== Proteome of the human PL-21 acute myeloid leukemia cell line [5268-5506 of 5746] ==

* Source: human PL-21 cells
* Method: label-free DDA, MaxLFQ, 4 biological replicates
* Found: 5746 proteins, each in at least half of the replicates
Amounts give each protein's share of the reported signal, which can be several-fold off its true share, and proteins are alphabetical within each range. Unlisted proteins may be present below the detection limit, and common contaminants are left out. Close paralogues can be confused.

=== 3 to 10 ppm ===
Gene name	Description
ABCB8	Mitochondrial potassium channel ATP-binding subunit
ABHD17B	Alpha/beta hydrolase domain-containing protein 17B
ACADS	Short-chain specific acyl-CoA dehydrogenase, mitochondrial
ACP2	Lysosomal acid phosphatase
AGO3	Protein argonaute-3
AGTPBP1	Cytosolic carboxypeptidase 1
AIDA	Axin interactor, dorsalization-associated protein
ALG10/ALG10B	Dol-P-Glc:Glc(2)Man(9)GlcNAc(2)-PP-Dol alpha-1,2-glucosyltransferase
AMMECR1	Nuclear protein AMMECR1
ANKRD46	Ankyrin repeat domain-containing protein 46
ARHGAP11A	Rho GTPase-activating protein 11A
ARHGEF40	Rho guanine nucleotide exchange factor 40
ATG12	Ubiquitin-like protein ATG12
ATG2B	Autophagy-related protein 2 homolog B
ATPAF1	ATP synthase mitochondrial F1 complex assembly factor 1
B3GNT2	N-acetyllactosaminide beta-1,3-N-acetylglucosaminyltransferase 2
BANP	Protein BANP
BAZ2B	Bromodomain adjacent to zinc finger domain protein 2B
BBX	HMG box transcription factor BBX
BEND3	BEN domain-containing protein 3
BPHL	Serine hydrolase BPHL
BRF1	Transcription factor IIIB 90 kDa subunit
C1orf43	Protein C1orf43
CABIN1	Calcineurin-binding protein cabin-1
CAPN2	Calpain-2 catalytic subunit
CCDC61	Centrosomal protein CCDC61
CCND3	G1/S-specific cyclin-D3
CD300LF	CMRF35-like molecule 1
CD37	Leukocyte antigen CD37
CD58	Lymphocyte function-associated antigen 3
CENPS	Centromere protein S
CEP44	Centrosomal protein of 44 kDa
CHCHD10	Coiled-coil-helix-coiled-coil-helix domain-containing protein 10, mitochondrial
CHKA	Choline kinase alpha
CHM	Rab proteins geranylgeranyltransferase component A 1
CHSY1	Chondroitin sulfate synthase 1
CLCN3	H(+)/Cl(-) exchange transporter 3
CLK2	Dual specificity protein kinase CLK2
CMPK2	UMP-CMP kinase 2, mitochondrial
CNST	Consortin
COL23A1	Collagen alpha-1(XXIII) chain
COX18	Cytochrome c oxidase assembly protein COX18, mitochondrial
CRADD	Death domain-containing protein CRADD
CRIP1	Cysteine-rich protein 1
CSGALNACT2	Chondroitin sulfate N-acetylgalactosaminyltransferase 2
CTTNBP2NL	CTTNBP2 N-terminal-like protein
CYTH4	Cytohesin-4
DCAKD	Dephospho-CoA kinase domain-containing protein
DHX40	Probable ATP-dependent RNA helicase DHX40
DIS3L	DIS3-like exonuclease 1
DNM1	Dynamin-1
EDEM1	ER degradation-enhancing alpha-mannosidase-like protein 1
EPC1	Enhancer of polycomb homolog 1
ESPL1	Separin
EXOG	Nuclease EXOG, mitochondrial
FAM111A	Serine protease FAM111A
FAM120C	Constitutive coactivator of PPAR-gamma-like protein 2
FCGRT	IgG receptor FcRn large subunit p51
FIZ1	Flt3-interacting zinc finger protein 1
FUT8	Alpha-(1,6)-fucosyltransferase
GBP1	Guanylate-binding protein 1
GCC1	GRIP and coiled-coil domain-containing protein 1
GGPS1	Geranylgeranyl pyrophosphate synthase
GLT8D1	Glycosyltransferase 8 domain-containing protein 1
GPR183	G-protein coupled receptor 183
GPR89B/GPR89A	Golgi pH regulator B
HABP2	Factor VII-activating protease
HDAC10	Polyamine deacetylase HDAC10
HDAC7	Histone deacetylase 7
HDAC8	Histone deacetylase 8
HPS5	BLOC-2 complex member HPS5
HSD17B8	(3R)-3-hydroxyacyl-CoA dehydrogenase
IFRD2	Interferon-related developmental regulator 2
IGF1R	Insulin-like growth factor 1 receptor
ING3	Inhibitor of growth protein 3
ING4	Inhibitor of growth protein 4
INO80E	INO80 complex subunit E
INPP5A	Inositol polyphosphate-5-phosphatase A
ITGAV	Integrin alpha-V
ITPRID2	Protein ITPRID2
IVD	Isovaleryl-CoA dehydrogenase, mitochondrial
KCNA3	Potassium voltage-gated channel subfamily A member 3
KCTD12	BTB/POZ domain-containing protein KCTD12
KLC4	Kinesin light chain 4
LARP1B	La-related protein 1B
LENG9	Leukocyte receptor cluster member 9
LIN54	Protein lin-54 homolog
LLGL1	Lethal(2) giant larvae protein homolog 1
LMF2	Lipase maturation factor 2
LRRC14	Leucine-rich repeat-containing protein 14
M0R150	
MACO1	Macoilin
MAPK9	Mitogen-activated protein kinase 9
MED19	Mediator of RNA polymerase II transcription subunit 19
MED30	Mediator of RNA polymerase II transcription subunit 30
MED31	Mediator of RNA polymerase II transcription subunit 31
METTL15	12S rRNA N(4)-cytidine methyltransferase METTL15
MGAT5	Alpha-1,6-mannosylglycoprotein 6-beta-N-acetylglucosaminyltransferase A
Mgu	Uroporphyrinogen-III synthase
MICALL2	MICAL-like protein 2
MOB2	MOB kinase activator 2
MPZL1	Myelin protein zero-like protein 1
MRM2	rRNA methyltransferase 2, mitochondrial
MRPL33	Large ribosomal subunit protein bL33m
MRPL35	Large ribosomal subunit protein bL35m
MRS2	Magnesium transporter MRS2 homolog, mitochondrial
MSMO1	Methylsterol monooxygenase 1
MTERF3	Transcription termination factor 3, mitochondrial
MTNAP1	Mitochondrial nucleoid-associated protein 1
MVB12A	Multivesicular body subunit 12A
N4BP2	NEDD4-binding protein 2
NCAM1	Neural cell adhesion molecule 1
NCOA6	Nuclear receptor coactivator 6
NDUFA11	NADH dehydrogenase [ubiquinone] 1 alpha subcomplex subunit 11
NEIL3	Endonuclease 8-like 3
NFYA	Nuclear transcription factor Y subunit alpha
NHEJ1	Non-homologous end-joining factor 1
NME3	Nucleoside diphosphate kinase 3
NOPCHAP1	NOP protein chaperone 1
NRM	Nurim
NSUN6	tRNA (cytosine(72)-C(5))-methyltransferase NSUN6
NUDT7	Peroxisomal coenzyme A diphosphatase NUDT7
ORAI1	Calcium release-activated calcium channel protein 1
ORC1	Origin recognition complex subunit 1
PACS1	Phosphofurin acidic cluster sorting protein 1
PALS2	Protein PALS2
PANK2	Pantothenate kinase 2, mitochondrial
PAPOLG	Poly(A) polymerase gamma
PCBD2	Pterin-4-alpha-carbinolamine dehydratase 2
PDLIM2	PDZ and LIM domain protein 2
PI4K2B	Phosphatidylinositol 4-kinase type 2-beta
PKN2	Serine/threonine-protein kinase N2
PLA2G15	Lysosomal phospholipase A and acyltransferase
PLAU	Urokinase-type plasminogen activator
PLCG1	1-phosphatidylinositol 4,5-bisphosphate phosphodiesterase gamma-1
PLSCR1	Phospholipid scramblase 1
PNPLA2	Patatin-like phospholipase domain-containing protein 2
POFUT2	GDP-fucose protein O-fucosyltransferase 2
PRKAR1B	cAMP-dependent protein kinase type I-beta regulatory subunit
PRSS21	Testisin
PRXL2B	Prostamide/prostaglandin F synthase
RAB22A	Ras-related protein Rab-22A
RAD51C	DNA repair protein RAD51 homolog 3
RARS2	Probable arginine--tRNA ligase, mitochondrial
RBM4B	RNA-binding protein 4B
RENBP	N-acylglucosamine 2-epimerase
RFLNB	Refilin-B
RGS14	Regulator of G-protein signaling 14
RICTOR	Rapamycin-insensitive companion of mTOR
RIN1	Ras and Rab interactor 1
RMDN1	Regulator of microtubule dynamics protein 1
RNASEH1	Ribonuclease H1
RNF220	E3 ubiquitin-protein ligase RNF220
RPS6KA4	Ribosomal protein S6 kinase alpha-4
SCYL3	Protein-associating with the carboxyl-terminal domain of ezrin
SIAE	Sialate O-acetylesterase
SIKE1	Suppressor of IKBKE 1
SIN3B	Paired amphipathic helix protein Sin3b
SLC25A29	Mitochondrial basic amino acids transporter
SLC35E1	Solute carrier family 35 member E1
SLC38A1	Sodium-coupled neutral amino acid symporter 1
SMCR8	Guanine nucleotide exchange protein SMCR8
SMG5	Nonsense-mediated mRNA decay factor SMG5
SPRYD3	SPRY domain-containing protein 3
SPRYD7	SPRY domain-containing protein 7
STXBP1	Syntaxin-binding protein 1
SUV39H1	Histone-lysine N-methyltransferase SUV39H1
TDRKH	Tudor and KH domain-containing protein
TENT2	Poly(A) RNA polymerase GLD2
TIFA	TRAF-interacting protein with FHA domain-containing protein A
TMEM128	Transmembrane protein 128
TMEM87B	Transmembrane protein 87B
TOMM40L	Mitochondrial import receptor subunit TOM40B
TOMM6	Mitochondrial import receptor subunit TOM6 homolog
TPRG1L	Tumor protein p63-regulated gene 1-like protein
TPST2	Protein-tyrosine sulfotransferase 2
TRIP10	Cdc42-interacting protein 4
TTC7A	Tetratricopeptide repeat protein 7A
TUBGCP6	Gamma-tubulin complex component 6
UBE2J2	Ubiquitin-conjugating enzyme E2 J2
UBL3	Ubiquitin-like protein 3
USF2	Upstream stimulatory factor 2
WDR73	Integrator complex assembly factor WDR73
WDTC1	WD and tetratricopeptide repeats protein 1
YAF2	YY1-associated factor 2
YES1	Tyrosine-protein kinase Yes
YIPF3	Protein YIPF3
YPEL5	Protein yippee-like 5
ZBTB14	Zinc finger and BTB domain-containing protein 14
ZBTB40	Zinc finger and BTB domain-containing protein 40
ZDHHC2	Palmitoyltransferase ZDHHC2
ZFC3H1	Zinc finger C3H1 domain-containing protein
ZFP92	Zinc finger protein 92 homolog
ZHX3	Zinc fingers and homeoboxes protein 3
ZNF195	Zinc finger protein 195
ZNF217	Zinc finger protein 217
ZNF430	Zinc finger protein 430
ZNF579	Zinc finger protein 579
ZNRF2	E3 ubiquitin-protein ligase ZNRF2

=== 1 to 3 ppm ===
Gene name	Protein
AASS	Alpha-aminoadipic semialdehyde synthase, mitochondrial
ADAT2	tRNA-specific adenosine deaminase 2
ASPH	Aspartyl/asparaginyl beta-hydroxylase
BMP2K	BMP-2-inducible protein kinase
DDX60L	Probable ATP-dependent RNA helicase DDX60-like
DNAAF2	Protein kintoun
FAAP100	Fanconi anemia core complex-associated protein 100
FIRRM	FIGNL1-interacting regulator of recombination and mitosis
GGT7	Glutathione hydrolase 7
HJURP	Holliday junction recognition protein
INTS15	Integrator complex subunit 15
INTS6L	Integrator complex subunit 6-like
ITSN1	Intersectin-1
MACROH2A2	Core histone macro-H2A.2
MBOAT2	Membrane-bound glycerophospholipid O-acyltransferase 2
MED10	Mediator of RNA polymerase II transcription subunit 10
MMAB	Corrinoid adenosyltransferase MMAB
MRPL51	Large ribosomal subunit protein mL51
MRTFB	Myocardin-related transcription factor B
MTFR2	Mitochondrial fission regulator 2
MTG2	Mitochondrial ribosome-associated GTPase 2
NXF3	Nuclear RNA export factor 3
OSTM1	Osteopetrosis-associated transmembrane protein 1
RBM23	Probable RNA-binding protein 23
RHOF	Rho-related GTP-binding protein RhoF
RNPC3	RNA-binding region-containing protein 3
RRAS	Ras-related protein R-Ras
RTN4IP1	NAD(P)H oxidoreductase RTN4IP1, mitochondrial
SDR39U1	Epimerase family protein SDR39U1
SFMBT2	Scm-like with four MBT domains protein 2
SLC38A9	Neutral amino acid transporter 9
STK17B	Serine/threonine-protein kinase 17B
TASOR2	Protein TASOR 2
TBC1D4	TBC1 domain family member 4
TNRC6A	Trinucleotide repeat-containing gene 6A protein
TPM1	Tropomyosin alpha-1 chain
TRNAU1AP	tRNA selenocysteine 1-associated protein 1
TSPAN14	Tetraspanin-14
WWOX	WW domain-containing oxidoreductase
ZC3HAV1L	Zinc finger CCCH-type antiviral protein 1-like